Tc00.1047053506789.340 (Uncharacterized protein) in Trypanosoma cruzi

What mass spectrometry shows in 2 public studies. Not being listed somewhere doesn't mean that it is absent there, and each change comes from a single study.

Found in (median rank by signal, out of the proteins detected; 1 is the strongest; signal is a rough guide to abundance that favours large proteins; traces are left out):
trypomastigotes — no. 1100 of 3400 (1 study)
amastigotes — no. 1400 of 4700 (1 study)
epimastigotes — no. 3000 of 7500 (1 study)

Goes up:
metacyclic trypomastigotes vs epimastigotes [Trypanosoma cruzi Sylvio X10 metacyclic trypomastigotes purified from culture vs Trypanosoma cruzi Sylvio X10 epimastigotes from axenic culture]: 2.3-fold (n=4)